Protein content of parental human RPE-1 retinal pigment epithelial cell lysate (1 to 228 of 457)

RPE-1 is a telomerase-immortalized human retinal pigment epithelial cell line that is widely used to study primary cilia. Parental cells were lysed in a mild SDS buffer and proteins were labelled at the protein level with iTRAQ tags. This is the unenriched (pre-TAILS) portion of an N-terminomics workflow, so it reflects the general protein content of the cells.

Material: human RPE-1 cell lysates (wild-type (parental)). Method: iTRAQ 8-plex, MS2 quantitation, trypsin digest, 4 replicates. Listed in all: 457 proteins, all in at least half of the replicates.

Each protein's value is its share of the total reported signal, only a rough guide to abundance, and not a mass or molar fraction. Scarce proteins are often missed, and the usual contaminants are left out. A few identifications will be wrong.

Rank,Symbol,Accession,Description,Share (%)
1,VIM,P08670,Vimentin,7.1
2,ACTG1,P63261,"Actin, cytoplasmic 2",5
3,MYH9,P35579,Myosin-9,4.8
4,ANXA2,P07355,Annexin A2,2.7
5,PKM,P14618,Pyruvate kinase PKM,2.3
6,FLNA,P21333,Filamin-A,2.1
7,ACTN4,O43707,Alpha-actinin-4,2
8,GAPDH,P04406,Glyceraldehyde-3-phosphate dehydrogenase,2
9,ENO1,P06733,Alpha-enolase,1.9
10,EEF1A1,P68104,Elongation factor 1-alpha 1,1.7
11,H4C1,P62805,Histone H4,1.4
12,LGALS1,P09382,Galectin-1,1.3
13,TUBA1A,Q71U36,Tubulin alpha-1A chain,1.2
14,VCL,P18206,Vinculin,1.2
15,TUBB,P07437,Tubulin beta chain,1.2
16,H2BC18,Q5QNW6,Histone H2B type 2-F,1.2
17,ACTN1,P12814,Alpha-actinin-1,1.2
18,CTSD,P07339,Cathepsin D,1
19,ANXA5,P08758,Annexin A5,0.97
20,HSP90AB1,P08238,Heat shock protein HSP 90-beta,0.89
21,VCP,P55072,Transitional endoplasmic reticulum ATPase,0.8
22,LDHA,P00338,L-lactate dehydrogenase A chain,0.79
23,TLN1,Q9Y490,Talin-1,0.78
24,ANXA6,P08133,Annexin A6,0.77
25,CALR,P27797,Calreticulin,0.77
26,MSN,P26038,Moesin,0.74
27,PPIA,P62937,Peptidyl-prolyl cis-trans isomerase A,0.7
28,TAGLN2,P37802,Transgelin-2,0.67
29,FN1,P02751,Fibronectin,0.66
30,TKT,P29401,Transketolase,0.66
31,HSPA8,P11142,Heat shock cognate 71 kDa protein,0.64
32,TAGLN,Q01995,Transgelin,0.63
33,H3C1,P68431,Histone H3.1,0.61
34,YWHAZ,P63104,14-3-3 protein zeta/delta,0.61
35,EEF2,P13639,Elongation factor 2,0.58
36,HSP90B1,P14625,Endoplasmin,0.58
37,PFN1,P07737,Profilin-1,0.57
38,TPM1,P09493,Tropomyosin alpha-1 chain,0.56
39,ALDOA,P04075,Fructose-bisphosphate aldolase A,0.56
40,GDI2,P50395,Rab GDP dissociation inhibitor beta,0.55
41,CLTC,Q00610,Clathrin heavy chain 1,0.53
42,TPI1,P60174,Triosephosphate isomerase,0.51
43,PGAM1,P18669,Phosphoglycerate mutase 1,0.51
44,CFL1,P23528,Cofilin-1,0.5
45,CAP1,Q01518,Adenylyl cyclase-associated protein 1,0.46
46,ANXA1,P04083,Annexin A1,0.46
47,PGK1,P00558,Phosphoglycerate kinase 1,0.45
48,LMNA,P02545,Prelamin-A/C,0.45
49,H3C15,Q71DI3,Histone H3.2,0.43
50,FLNB,O75369,Filamin-B,0.42
51,HSPD1,P10809,"60 kDa heat shock protein, mitochondrial",0.42
52,TGM2,P21980,Protein-glutamine gamma-glutamyltransferase 2,0.42
53,P4HB,P07237,Protein disulfide-isomerase,0.4
54,KRT8,P05787,"Keratin, type II cytoskeletal 8",0.39
55,SERPINH1,P50454,Serpin H1,0.39
56,ACTB,P60709,"Actin, cytoplasmic 1",0.39
57,H2AC18,Q6FI13,Histone H2A type 2-A,0.37
58,PLEC,Q15149,Plectin,0.36
59,RPL9,P32969,Large ribosomal subunit protein uL6,0.35
60,PDIA6,Q15084,Protein disulfide-isomerase A6,0.35
61,PDIA3,P30101,Protein disulfide-isomerase A3,0.34
62,HNRNPK,P61978,Heterogeneous nuclear ribonucleoprotein K,0.34
63,HSPA5,P11021,Endoplasmic reticulum chaperone BiP,0.33
64,HSP90AA1,P07900,Heat shock protein HSP 90-alpha,0.33
65,YWHAE,P62258,14-3-3 protein epsilon,0.32
66,KRT18,P05783,"Keratin, type I cytoskeletal 18",0.32
67,HNRNPA2B1,P22626,Heterogeneous nuclear ribonucleoproteins A2/B1,0.31
68,NME2,P22392,Nucleoside diphosphate kinase B,0.3
69,S100A6,P06703,Protein S100-A6,0.3
70,RPLP0,P05388,Large ribosomal subunit protein uL10,0.29
71,RPS6,P62753,Small ribosomal subunit protein eS6,0.28
72,CKAP4,Q07065,Cytoskeleton-associated protein 4,0.27
73,HSPA1A,P0DMV8,Heat shock 70 kDa protein 1A,0.27
74,EZR,P15311,Ezrin,0.27
75,IQGAP1,P46940,Ras GTPase-activating-like protein IQGAP1,0.27
76,PRDX1,Q06830,Peroxiredoxin-1,0.25
77,YWHAQ,P27348,14-3-3 protein theta,0.25
78,RPS18,P62269,Small ribosomal subunit protein uS13,0.24
79,ATP5F1A,P25705,"ATP synthase F(1) complex subunit alpha, mitochondrial",0.24
80,GNB1,P62873,Guanine nucleotide-binding protein G(I)/G(S)/G(T) subunit beta-1,0.24
81,CLIC1,O00299,Chloride intracellular channel protein 1,0.24
82,RPL4,P36578,Large ribosomal subunit protein uL4,0.23
83,EIF4A1,P60842,Eukaryotic initiation factor 4A-I,0.23
84,SLC25A6,P12236,ADP/ATP translocase 3,0.23
85,GSTP1,P09211,Glutathione S-transferase P,0.22
86,MYOF,Q9NZM1,Myoferlin,0.22
87,AKR1B1,P15121,Aldo-keto reductase family 1 member B1,0.22
88,UCHL1,P09936,Ubiquitin carboxyl-terminal hydrolase isozyme L1,0.22
89,HNRNPU,Q00839,Heterogeneous nuclear ribonucleoprotein U,0.22
90,TPM2,P07951,Tropomyosin beta chain,0.21
91,HNRNPA1,P09651,Heterogeneous nuclear ribonucleoprotein A1,0.21
92,RPL11,P62913,Large ribosomal subunit protein uL5,0.21
93,NCL,P19338,Nucleolin,0.21
94,DPYSL3,Q14195,Dihydropyrimidinase-related protein 3,0.21
95,PLS3,P13797,Plastin-3,0.21
96,RPS4X,P62701,"Small ribosomal subunit protein eS4, X isoform",0.2
97,RTN4,Q9NQC3,Reticulon-4,0.2
98,RPS7,P62081,Small ribosomal subunit protein eS7,0.2
99,RPL18,Q07020,Large ribosomal subunit protein eL18,0.2
100,MVP,Q14764,Major vault protein,0.2
101,H1-2,P16403,Histone H1.2,0.19
102,PHB1,P35232,Prohibitin 1,0.19
103,G6PD,P11413,Glucose-6-phosphate 1-dehydrogenase,0.19
104,AP2B1,P63010,AP-2 complex subunit beta,0.19
105,RPS3,P23396,Small ribosomal subunit protein uS3,0.19
106,ITGB1,P05556,Integrin beta-1,0.19
107,LDHB,P07195,L-lactate dehydrogenase B chain,0.19
108,FABP5,Q01469,Fatty acid-binding protein 5,0.18
109,TPM3,P06753,Tropomyosin alpha-3 chain,0.18
110,SET,Q01105,Protein SET,0.18
111,CLIC4,Q9Y696,Chloride intracellular channel protein 4,0.17
112,RPL27A,P46776,Large ribosomal subunit protein uL15,0.17
113,DSTN,P60981,Destrin,0.17
114,ACLY,P53396,ATP-citrate synthase,0.17
115,XRCC6,P12956,X-ray repair cross-complementing protein 6,0.17
116,TUBA4A,P68366,Tubulin alpha-4A chain,0.17
117,CAPZB,P47756,F-actin-capping protein subunit beta,0.17
118,ACTR2,P61160,Actin-related protein 2,0.16
119,SPTAN1,Q13813,"Spectrin alpha chain, non-erythrocytic 1",0.16
120,CAPNS1,P04632,Calpain small subunit 1,0.16
121,TUBB6,Q9BUF5,Tubulin beta-6 chain,0.15
122,RPS27A,P62979,Ubiquitin-ribosomal protein eS31 fusion protein,0.15
123,ARHGDIA,P52565,Rho GDP-dissociation inhibitor 1,0.15
124,PRDX6,P30041,Peroxiredoxin-6,0.15
125,THBS1,P07996,Thrombospondin-1,0.15
126,PFKP,Q01813,"ATP-dependent 6-phosphofructokinase, platelet type",0.15
127,RPL13A,P40429,Large ribosomal subunit protein uL13,0.15
128,SEPTIN2,Q15019,Septin-2,0.15
129,BAX,Q07812,Apoptosis regulator BAX,0.15
130,SYNCRIP,O60506,Heterogeneous nuclear ribonucleoprotein Q,0.14
131,RPL12,P30050,Large ribosomal subunit protein uL11,0.14
132,SURF4,O15260,Surfeit locus protein 4,0.14
133,H3-3A,P84243,Histone H3.3,0.14
134,PRDX2,P32119,Peroxiredoxin-2,0.14
135,MIF,P14174,Macrophage migration inhibitory factor,0.14
136,CALD1,Q05682,Caldesmon,0.14
137,RBMX,P38159,"RNA-binding motif protein, X chromosome",0.14
138,RPL26,P61254,Large ribosomal subunit protein uL24,0.14
139,TPM4,P67936,Tropomyosin alpha-4 chain,0.14
140,UBA1,P22314,Ubiquitin-like modifier-activating enzyme 1,0.14
141,ITGA3,P26006,Integrin alpha-3,0.14
142,PLOD2,O00469,"Procollagen-lysine,2-oxoglutarate 5-dioxygenase 2",0.14
143,ZYX,Q15942,Zyxin,0.14
144,SND1,Q7KZF4,Staphylococcal nuclease domain-containing protein 1,0.13
145,CCT2,P78371,T-complex protein 1 subunit beta,0.13
146,RPL14,P50914,Large ribosomal subunit protein eL14,0.13
147,PPIB,P23284,Peptidyl-prolyl cis-trans isomerase B,0.13
148,RAN,P62826,GTP-binding nuclear protein Ran,0.13
149,PRDX5,P30044,"Peroxiredoxin-5, mitochondrial",0.13
150,ATP5F1B,P06576,"ATP synthase F(1) complex subunit beta, mitochondrial",0.13
151,RPL7,P18124,Large ribosomal subunit protein uL30,0.13
152,MYL12B,O14950,Myosin regulatory light chain 12B,0.12
153,WDR1,O75083,WD repeat-containing protein 1,0.12
154,HINT1,P49773,Adenosine 5'-monophosphoramidase HINT1,0.12
155,ACTR3,P61158,Actin-related protein 3,0.12
156,SPTBN1,Q01082,"Spectrin beta chain, non-erythrocytic 1",0.12
157,PEBP1,P30086,Phosphatidylethanolamine-binding protein 1,0.12
158,YWHAB,P31946,14-3-3 protein beta/alpha,0.12
159,COTL1,Q14019,Coactosin-like protein,0.12
160,RPS11,P62280,Small ribosomal subunit protein uS17,0.11
161,HSPB1,P04792,Heat shock protein beta-1,0.11
162,NONO,Q15233,Non-POU domain-containing octamer-binding protein,0.11
163,GANAB,Q14697,Neutral alpha-glucosidase AB,0.11
164,SFPQ,P23246,"Splicing factor, proline- and glutamine-rich",0.11
165,KPNB1,Q14974,Importin subunit beta-1,0.11
166,MDH2,P40926,"Malate dehydrogenase, mitochondrial",0.11
167,RPL35,P42766,Large ribosomal subunit protein uL29,0.11
168,GPI,P06744,Glucose-6-phosphate isomerase,0.11
169,YWHAG,P61981,14-3-3 protein gamma,0.11
170,EIF4H,Q15056,Eukaryotic translation initiation factor 4H,0.11
171,SRSF1,Q07955,Serine/arginine-rich splicing factor 1,0.11
172,FLNC,Q14315,Filamin-C,0.11
173,HNRNPR,O43390,Heterogeneous nuclear ribonucleoprotein R,0.11
174,RPS13,P62277,Small ribosomal subunit protein uS15,0.11
175,HK1,P19367,Hexokinase-1,0.11
176,RPS15A,P62244,Small ribosomal subunit protein uS8,0.1
177,TUBB3,Q13509,Tubulin beta-3 chain,0.1
178,ACTA2,P62736,"Actin, aortic smooth muscle",0.1
179,AKR1A1,P14550,Aldo-keto reductase family 1 member A1,0.1
180,TUBB4A,P04350,Tubulin beta-4A chain,0.1
181,SLC25A5,P05141,ADP/ATP translocase 2,0.1
182,PGD,P52209,"6-phosphogluconate dehydrogenase, decarboxylating",0.1
183,FSCN1,Q16658,Fascin,0.099
184,PLIN3,O60664,Perilipin-3,0.098
185,TUBB4B,P68371,Tubulin beta-4B chain,0.097
186,PDLIM7,Q9NR12,PDZ and LIM domain protein 7,0.097
187,SLC2A1,P11166,"Solute carrier family 2, facilitated glucose transporter member 1",0.095
188,RPS8,P62241,Small ribosomal subunit protein eS8,0.093
189,CNN2,Q99439,Calponin-2,0.092
190,HNRNPC,P07910,Heterogeneous nuclear ribonucleoproteins C1/C2,0.092
191,PABPC1,P11940,Polyadenylate-binding protein 1,0.089
192,TALDO1,P37837,Transaldolase,0.089
193,PRDX3,P30048,"Thioredoxin-dependent peroxide reductase, mitochondrial",0.088
194,RPL6,Q02878,Large ribosomal subunit protein eL6,0.088
195,RTCB,Q9Y3I0,RNA-splicing ligase RtcB homolog,0.088
196,TPT1,P13693,Translationally-controlled tumor protein,0.087
197,COL8A1,P27658,Collagen alpha-1(VIII) chain,0.087
198,RPL7A,P62424,Large ribosomal subunit protein eL8,0.087
199,HNRNPM,P52272,Heterogeneous nuclear ribonucleoprotein M,0.087
200,PPP2R1A,P30153,Serine/threonine-protein phosphatase 2A 65 kDa regulatory subunit A alpha isoform,0.087
201,TUFM,P49411,"Elongation factor Tu, mitochondrial",0.086
202,CCT3,P49368,T-complex protein 1 subunit gamma,0.085
203,RPS5,P46782,Small ribosomal subunit protein uS7,0.085
204,LRP1,Q07954,Prolow-density lipoprotein receptor-related protein 1,0.085
205,HYOU1,Q9Y4L1,Hypoxia up-regulated protein 1,0.085
206,RPS3A,P61247,Small ribosomal subunit protein eS1,0.084
207,HNRNPD,Q14103,Heterogeneous nuclear ribonucleoprotein D0,0.083
208,SEPTIN9,Q9UHD8,Septin-9,0.083
209,CCT5,P48643,T-complex protein 1 subunit epsilon,0.083
210,UBE2N,P61088,Ubiquitin-conjugating enzyme E2 N,0.082
211,EEF1D,P29692,Elongation factor 1-delta,0.082
212,NPM1,P06748,Nucleophosmin,0.082
213,CORO1C,Q9ULV4,Coronin-1C,0.08
214,RRBP1,Q9P2E9,Ribosome-binding protein 1,0.079
215,CCT4,P50991,T-complex protein 1 subunit delta,0.078
216,DHX9,Q08211,ATP-dependent RNA helicase A,0.076
217,NT5E,P21589,5'-nucleotidase,0.076
218,PSMC3,P17980,26S proteasome regulatory subunit 6A,0.076
219,PDIA4,P13667,Protein disulfide-isomerase A4,0.075
220,VDAC1,P21796,Non-selective voltage-gated ion channel VDAC1,0.075
221,PRDX4,Q13162,Peroxiredoxin-4,0.074
222,SEC22B,O75396,Vesicle-trafficking protein SEC22b,0.074
223,VDAC2,P45880,Non-selective voltage-gated ion channel VDAC2,0.073
224,PSME1,Q06323,Proteasome activator complex subunit 1,0.072
225,RAB10,P61026,Ras-related protein Rab-10,0.072
226,SRP14,P37108,Signal recognition particle 14 kDa protein,0.072
227,RPL18A,Q02543,Large ribosomal subunit protein eL20,0.071
228,IARS1,P41252,"Isoleucine--tRNA ligase, cytoplasmic",0.07

Cytoskeletal and adhesion proteins lead the list, including vimentin, cytoplasmic actin, non-muscle myosin-9, filamin-A, alpha-actinin-4, vinculin and talin, alongside annexins and glycolytic enzymes. The cardiac actin entry most likely reflects peptides shared with the cytoplasmic actins. The secreted matrix protein fibronectin also ranks fairly high, consistent with matrix deposited by these cells. The replicates are separate samples of one cell line, not independent biological sources.